Omeprazole sulfone

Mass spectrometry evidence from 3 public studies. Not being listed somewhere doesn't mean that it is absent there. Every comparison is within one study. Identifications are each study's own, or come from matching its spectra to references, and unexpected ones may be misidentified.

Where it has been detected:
blood serum (Homo sapiens) [1 study]
blood plasma (Homo sapiens) [1 study]
urine (Homo sapiens) [1 study]